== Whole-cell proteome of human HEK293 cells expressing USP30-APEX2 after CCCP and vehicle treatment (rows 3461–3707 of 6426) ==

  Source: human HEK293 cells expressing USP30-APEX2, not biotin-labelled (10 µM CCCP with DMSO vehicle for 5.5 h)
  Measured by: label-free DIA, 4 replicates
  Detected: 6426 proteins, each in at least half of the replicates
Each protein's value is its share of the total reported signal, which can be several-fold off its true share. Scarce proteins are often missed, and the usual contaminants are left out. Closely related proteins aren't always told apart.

3461. SCYL2 SCY1-like protein 2 [32 ppm]
3462. HSD17B11 Estradiol 17-beta-dehydrogenase 11 [32 ppm]
3463. PLIN3 Perilipin-3 [32 ppm]
3464. POLE DNA polymerase epsilon catalytic subunit A [32 ppm]
3465. UBE4A Ubiquitin conjugation factor E4 A [32 ppm]
3466. RABGEF1 Rab5 GDP/GTP exchange factor [32 ppm]
3467. MBNL1 Muscleblind-like protein 1 [32 ppm]
3468. RUFY1 RUN and FYVE domain-containing protein 1 [32 ppm]
3469. COG1 Conserved oligomeric Golgi complex subunit 1 [32 ppm]
3470. EIF4ENIF1 Eukaryotic translation initiation factor 4E transporter [32 ppm]
3471. SQLE Squalene monooxygenase [32 ppm]
3472. WIPI2 WD repeat domain phosphoinositide-interacting protein 2 [32 ppm]
3473. TAOK1 Serine/threonine-protein kinase TAO1 [32 ppm]
3474. HS1BP3 HCLS1-binding protein 3 [32 ppm]
3475. KCT2 Keratinocyte-associated transmembrane protein 2 [32 ppm]
3476. CDC42BPB Serine/threonine-protein kinase MRCK beta [32 ppm]
3477. ALDH4A1 Delta-1-pyrroline-5-carboxylate dehydrogenase, mitochondrial [32 ppm]
3478. SLAIN2 SLAIN motif-containing protein 2 [32 ppm]
3479. MED1 Mediator of RNA polymerase II transcription subunit 1 [32 ppm]
3480. SMARCA2 SWI/SNF-related matrix-associated actin-dependent regulator of chromatin subfamily A member 2 [32 ppm]
3481. HIKESHI Protein Hikeshi [32 ppm]
3482. CTDP1 RNA polymerase II subunit A C-terminal domain phosphatase [32 ppm]
3483. MAIP1 m-AAA protease-interacting protein 1, mitochondrial [32 ppm]
3484. WIPF2 WAS/WASL-interacting protein family member 2 [32 ppm]
3485. CTDNEP1 CTD nuclear envelope phosphatase 1 [32 ppm]
3486. GAA Lysosomal alpha-glucosidase [32 ppm]
3487. CTU1 Cytoplasmic tRNA 2-thiolation protein 1 [32 ppm]
3488. WNK3 Serine/threonine-protein kinase WNK3 [32 ppm]
3489. MPC2 Mitochondrial pyruvate carrier 2 [32 ppm]
3490. BUB1B Mitotic checkpoint serine/threonine-protein kinase BUB1 beta [32 ppm]
3491. PVR Poliovirus receptor [32 ppm]
3492. DDX24 ATP-dependent RNA helicase DDX24 [32 ppm]
3493. RBM7 RNA-binding protein 7 [32 ppm]
3494. NAA40 N-alpha-acetyltransferase 40 [32 ppm]
3495. DBT Lipoamide acyltransferase component of branched-chain alpha-keto acid dehydrogenase complex, mitochondrial [32 ppm]
3496. TRAFD1 TRAF-type zinc finger domain-containing protein 1 [32 ppm]
3497. MORC2 ATPase MORC2 [32 ppm]
3498. TPRKB EKC/KEOPS complex subunit TPRKB [32 ppm]
3499. BRCC3 Lys-63-specific deubiquitinase BRCC36 [32 ppm]
3500. POLE4 DNA polymerase epsilon subunit 4 [32 ppm]
3501. ANKRD28 Serine/threonine-protein phosphatase 6 regulatory ankyrin repeat subunit A [31 ppm]
3502. CHAC2 Glutathione-specific gamma-glutamylcyclotransferase 2 [31 ppm]
3503. TBC1D13 TBC1 domain family member 13 [31 ppm]
3504. NAA35 N-alpha-acetyltransferase 35, NatC auxiliary subunit [31 ppm]
3505. MTPAP Poly(A) RNA polymerase, mitochondrial [31 ppm]
3506. NELFE Negative elongation factor E [31 ppm]
3507. ITCH E3 ubiquitin-protein ligase Itchy homolog [31 ppm]
3508. DYNC2H1 Cytoplasmic dynein 2 heavy chain 1 [31 ppm]
3509. SCAMP4 Secretory carrier-associated membrane protein 4 [31 ppm]
3510. TASOR Protein TASOR [31 ppm]
3511. PRKAA2 5'-AMP-activated protein kinase catalytic subunit alpha-2 [31 ppm]
3512. MED15 Mediator of RNA polymerase II transcription subunit 15 [31 ppm]
3513. TMEM126A Transmembrane protein 126A [31 ppm]
3514. HAUS6 HAUS augmin-like complex subunit 6 [31 ppm]
3515. UBE2R2 Ubiquitin-conjugating enzyme E2 R2 [31 ppm]
3516. TAF15 TATA-binding protein-associated factor 2N [31 ppm]
3517. KAT6A Histone acetyltransferase KAT6A [31 ppm]
3518. REEP2 Receptor expression-enhancing protein 2 [31 ppm]
3519. CCDC117 Coiled-coil domain-containing protein 117 [31 ppm]
3520. DHTKD1 2-oxoadipate dehydrogenase complex component E1 [31 ppm]
3521. RGS10 Regulator of G-protein signaling 10 [31 ppm]
3522. C9orf78 Splicing factor C9orf78 [31 ppm]
3523. MRM3 rRNA methyltransferase 3, mitochondrial [31 ppm]
3524. HMGCL Hydroxymethylglutaryl-CoA lyase, mitochondrial [31 ppm]
3525. EPN1 Epsin-1 [31 ppm]
3526. PXN Paxillin [31 ppm]
3527. ARID2 AT-rich interactive domain-containing protein 2 [31 ppm]
3528. SCARB1 Scavenger receptor class B member 1 [31 ppm]
3529. ANXA3 Annexin A3 [31 ppm]
3530. ERAL1 GTPase Era, mitochondrial [31 ppm]
3531. TOLLIP Toll-interacting protein [31 ppm]
3532. GCSH Glycine cleavage system H protein, mitochondrial [31 ppm]
3533. GOLGA4 Golgin subfamily A member 4 [31 ppm]
3534. ATG4B Cysteine protease ATG4B [31 ppm]
3535. ALG3 Dol-P-Man:Man(5)GlcNAc(2)-PP-Dol alpha-1,3-mannosyltransferase [31 ppm]
3536. TMEM165 Putative divalent cation/proton antiporter TMEM165 [31 ppm]
3537. ELOA Elongin-A [31 ppm]
3538. LIMS1 LIM and senescent cell antigen-like-containing domain protein 1 [31 ppm]
3539. APIP Methylthioribulose-1-phosphate dehydratase [31 ppm]
3540. NRBP1 Nuclear receptor-binding protein [31 ppm]
3541. ANAPC2 Anaphase-promoting complex subunit 2 [31 ppm]
3542. PRKCD Protein kinase C delta type [31 ppm]
3543. CCNA2 Cyclin-A2 [31 ppm]
3544. SLC33A1 Acetyl-coenzyme A transporter 1 [31 ppm]
3545. STX4 Syntaxin-4 [31 ppm]
3546. TBC1D10B TBC1 domain family member 10B [31 ppm]
3547. TOE1 Target of EGR1 protein 1 [31 ppm]
3548. NAGA Alpha-N-acetylgalactosaminidase [31 ppm]
3549. PATL1 Protein PAT1 homolog 1 [31 ppm]
3550. PPT2 Lysosomal thioesterase PPT2 [31 ppm]
3551. IQGAP2 Ras GTPase-activating-like protein IQGAP2 [31 ppm]
3552. SPDL1 Protein Spindly [31 ppm]
3553. ZMYM2 Zinc finger MYM-type protein 2 [31 ppm]
3554. SEC61A2 Protein transport protein Sec61 subunit alpha isoform 2 [31 ppm]
3555. UBAP2 Ubiquitin-associated protein 2 [31 ppm]
3556. STOM Stomatin [31 ppm]
3557. CIAO3 Cytosolic iron-sulfur assembly component 3 [31 ppm]
3558. NRBF2 Nuclear receptor-binding factor 2 [31 ppm]
3559. EMSY BRCA2-interacting transcriptional repressor EMSY [31 ppm]
3560. KCTD15 BTB/POZ domain-containing protein KCTD15 [31 ppm]
3561. DCAF16 DDB1- and CUL4-associated factor 16 [31 ppm]
3562. COMMD9 COMM domain-containing protein 9 [31 ppm]
3563. VASP Vasodilator-stimulated phosphoprotein [31 ppm]
3564. MANBAL Protein MANBAL [31 ppm]
3565. SUZ12 Polycomb protein SUZ12 [31 ppm]
3566. MARK1 Serine/threonine-protein kinase MARK1 [31 ppm]
3567. TJP1 Tight junction protein 1 [31 ppm]
3568. CCDC9 Coiled-coil domain-containing protein 9 [31 ppm]
3569. BCOR BCL-6 corepressor [31 ppm]
3570. UBAC2 Ubiquitin-associated domain-containing protein 2 [30 ppm]
3571. CLCN7 H(+)/Cl(-) exchange transporter 7 [30 ppm]
3572. NCK2 Cytoplasmic protein NCK2 [30 ppm]
3573. RNGTT mRNA-capping enzyme [30 ppm]
3574. KNTC1 Kinetochore-associated protein 1 [30 ppm]
3575. TBC1D24 TBC1 domain family member 24 [30 ppm]
3576. SRCAP Helicase SRCAP [30 ppm]
3577. DHX57 Putative ATP-dependent RNA helicase DHX57 [30 ppm]
3578. COMTD1 Catechol O-methyltransferase domain-containing protein 1 [30 ppm]
3579. PPP3R1 Calcineurin subunit B type 1 [30 ppm]
3580. TBC1D4 TBC1 domain family member 4 [30 ppm]
3581. KHDRBS3 KH domain-containing, RNA-binding, signal transduction-associated protein 3 [30 ppm]
3582. RNF14 E3 ubiquitin-protein ligase RNF14 [30 ppm]
3583. SUSD5 Sushi domain-containing protein 5 [30 ppm]
3584. UBTD2 Ubiquitin domain-containing protein 2 [30 ppm]
3585. LPCAT3 Lysophospholipid acyltransferase 5 [30 ppm]
3586. TRAF2 TNF receptor-associated factor 2 [30 ppm]
3587. PRCC Proline-rich protein PRCC [30 ppm]
3588. TMEM41A Transmembrane protein 41A [30 ppm]
3589. ARRDC1 Arrestin domain-containing protein 1 [30 ppm]
3590. ITGA6 Integrin alpha-6 [30 ppm]
3591. C1orf122 Uncharacterized protein C1orf122 [30 ppm]
3592. DMAP1 DNA methyltransferase 1-associated protein 1 [30 ppm]
3593. SNCA Alpha-synuclein [30 ppm]
3594. GRK2 Beta-adrenergic receptor kinase 1 [30 ppm]
3595. STXBP3 Syntaxin-binding protein 3 [30 ppm]
3596. ABCB1 ATP-dependent translocase ABCB1 [30 ppm]
3597. RAB24 Ras-related protein Rab-24 [30 ppm]
3598. EP300 Histone acetyltransferase p300 [30 ppm]
3599. DUSP12 Dual specificity protein phosphatase 12 [30 ppm]
3600. GTPBP6 Putative GTP-binding protein 6 [30 ppm]
3601. TMEM41B Transmembrane protein 41B [30 ppm]
3602. TOR1A Torsin-1A [30 ppm]
3603. ARHGEF12 Rho guanine nucleotide exchange factor 12 [30 ppm]
3604. COMMD4 COMM domain-containing protein 4 [30 ppm]
3605. PIR Pirin [30 ppm]
3606. SPR Sepiapterin reductase [30 ppm]
3607. TRAPPC1 Trafficking protein particle complex subunit 1 [30 ppm]
3608. PNISR Arginine/serine-rich protein PNISR [30 ppm]
3609. TPX2 Targeting protein for Xklp2 [30 ppm]
3610. MYCBP c-Myc-binding protein [30 ppm]
3611. MORC3 MORC family CW-type zinc finger protein 3 [30 ppm]
3612. ANAPC5 Anaphase-promoting complex subunit 5 [30 ppm]
3613. UNC119 Protein unc-119 homolog A [30 ppm]
3614. ENPP1 Ectonucleotide pyrophosphatase/phosphodiesterase family member 1 [30 ppm]
3615. CHCHD6 MICOS complex subunit MIC25 [30 ppm]
3616. BAZ1A Bromodomain adjacent to zinc finger domain protein 1A [30 ppm]
3617. DPY19L1 Protein C-mannosyl-transferase DPY19L1 [30 ppm]
3618. COPRS Coordinator of PRMT5 and differentiation stimulator [30 ppm]
3619. KIF20A Kinesin-like protein KIF20A [30 ppm]
3620. ANKRD17 Ankyrin repeat domain-containing protein 17 [30 ppm]
3621. MPRIP Myosin phosphatase Rho-interacting protein [30 ppm]
3622. STRIP1 Striatin-interacting protein 1 [30 ppm]
3623. ARFGAP3 ADP-ribosylation factor GTPase-activating protein 3 [30 ppm]
3624. TBC1D23 TBC1 domain family member 23 [30 ppm]
3625. LAMTOR2 Ragulator complex protein LAMTOR2 [30 ppm]
3626. BAZ2A Bromodomain adjacent to zinc finger domain protein 2A [30 ppm]
3627. CAMLG Guided entry of tail-anchored proteins factor CAMLG [30 ppm]
3628. PARD3 Partitioning defective 3 homolog [30 ppm]
3629. ITSN1 Intersectin-1 [30 ppm]
3630. FXN Frataxin, mitochondrial [30 ppm]
3631. PTPN23 Tyrosine-protein phosphatase non-receptor type 23 [30 ppm]
3632. MAK16 Protein MAK16 homolog [30 ppm]
3633. NDUFAF7 Protein arginine methyltransferase NDUFAF7, mitochondrial [30 ppm]
3634. BRPF1 Peregrin [30 ppm]
3635. CUEDC2 CUE domain-containing protein 2 [29 ppm]
3636. SPAST Spastin [29 ppm]
3637. NFATC2IP NFATC2-interacting protein [29 ppm]
3638. SRGAP2 SLIT-ROBO Rho GTPase-activating protein 2 [29 ppm]
3639. AP1S1 AP-1 complex subunit sigma-1A [29 ppm]
3640. DIP2B Disco-interacting protein 2 homolog B [29 ppm]
3641. AIF1L Allograft inflammatory factor 1-like [29 ppm]
3642. SEC14L2 SEC14-like protein 2 [29 ppm]
3643. SPTLC2 Serine palmitoyltransferase 2 [29 ppm]
3644. USP17L3/USP17L5/USP17L15/… Ubiquitin carboxyl-terminal hydrolase 17-like protein 3 [29 ppm]
3645. BAD Bcl2-associated agonist of cell death [29 ppm]
3646. PROSER2 Proline and serine-rich protein 2 [29 ppm]
3647. ARMCX3 Armadillo repeat-containing X-linked protein 3 [29 ppm]
3648. FADS2 Acyl-CoA 6-desaturase [29 ppm]
3649. ATRX Transcriptional regulator ATRX [29 ppm]
3650. YIPF1 Protein YIPF1 [29 ppm]
3651. CCDC25 Coiled-coil domain-containing protein 25 [29 ppm]
3652. MRPS11 Small ribosomal subunit protein uS11m [29 ppm]
3653. GNE Bifunctional UDP-N-acetylglucosamine 2-epimerase/N-acetylmannosamine kinase [29 ppm]
3654. AMMECR1 Nuclear protein AMMECR1 [29 ppm]
3655. UPF2 Regulator of nonsense transcripts 2 [29 ppm]
3656. FCHO2 F-BAR domain only protein 2 [29 ppm]
3657. OTC Ornithine transcarbamylase, mitochondrial [29 ppm]
3658. BCL10 B-cell lymphoma/leukemia 10 [29 ppm]
3659. OSBPL3 Oxysterol-binding protein-related protein 3 [29 ppm]
3660. KLHDC4 Kelch domain-containing protein 4 [29 ppm]
3661. RAB12 Ras-related protein Rab-12 [29 ppm]
3662. TRMT5 tRNA (guanine(37)-N(1))-methyltransferase [29 ppm]
3663. KDSR 3-ketodihydrosphingosine reductase [29 ppm]
3664. ZNF318 Zinc finger protein 318 [29 ppm]
3665. GSN Gelsolin [29 ppm]
3666. SATB1 DNA-binding protein SATB1 [29 ppm]
3667. RIOX2 Ribosomal oxygenase 2 [29 ppm]
3668. NMD3 60S ribosomal export protein NMD3 [29 ppm]
3669. PDP1 [Pyruvate dehydrogenase [acetyl-transferring]]-phosphatase 1, mitochondrial [29 ppm]
3670. WASHC4 WASH complex subunit 4 [29 ppm]
3671. MAPK12 Mitogen-activated protein kinase 12 [29 ppm]
3672. COG8 Conserved oligomeric Golgi complex subunit 8 [29 ppm]
3673. LAMC1 Laminin subunit gamma-1 [29 ppm]
3674. SCRN3 Secernin-3 [29 ppm]
3675. GPBP1 Vasculin [29 ppm]
3676. FAM177A1 Protein FAM177A1 [29 ppm]
3677. UNG Uracil-DNA glycosylase [29 ppm]
3678. CLIP1 CAP-Gly domain-containing linker protein 1 [29 ppm]
3679. CNOT7 CCR4-NOT transcription complex subunit 7 [29 ppm]
3680. HARS2 Histidine--tRNA ligase, mitochondrial [29 ppm]
3681. ERCC6L DNA excision repair protein ERCC-6-like [29 ppm]
3682. RPAP1 RNA polymerase II-associated protein 1 [29 ppm]
3683. TPD52L1 Tumor protein D53 [29 ppm]
3684. MIEF1 Mitochondrial dynamics protein MIEF1 [29 ppm]
3685. ITGA5 Integrin alpha-5 [29 ppm]
3686. SMYD5 Protein-lysine N-trimethyltransferase SMYD5 [29 ppm]
3687. ETFDH Electron transfer flavoprotein-ubiquinone oxidoreductase, mitochondrial [29 ppm]
3688. SAC3D1 SAC3 domain-containing protein 1 [29 ppm]
3689. SAMD1 Sterile alpha motif domain-containing protein 1 [29 ppm]
3690. CUSTOS Protein CUSTOS [29 ppm]
3691. ARFIP2 Arfaptin-2 [29 ppm]
3692. TAP1 Antigen peptide transporter 1 [29 ppm]
3693. ETHE1 Persulfide dioxygenase ETHE1, mitochondrial [29 ppm]
3694. FANCD2 Fanconi anemia group D2 protein [28 ppm]
3695. SYNRG Synergin gamma [28 ppm]
3696. RAB3D Ras-related protein Rab-3D [28 ppm]
3697. HS2ST1 Heparan sulfate 2-O-sulfotransferase 1 [28 ppm]
3698. SCRN2 Secernin-2 [28 ppm]
3699. SDCCAG8 Serologically defined colon cancer antigen 8 [28 ppm]
3700. EEFSEC Selenocysteine-specific elongation factor [28 ppm]
3701. RABAC1 Prenylated Rab acceptor protein 1 [28 ppm]
3702. CHMP6 Charged multivesicular body protein 6 [28 ppm]
3703. ARID3A AT-rich interactive domain-containing protein 3A [28 ppm]
3704. VPS53 Vacuolar protein sorting-associated protein 53 homolog [28 ppm]
3705. SLC27A2 Long-chain fatty acid transport protein 2 [28 ppm]
3706. TCF20 Transcription factor 20 [28 ppm]
3707. ACY1 Aminoacylase-1 [28 ppm]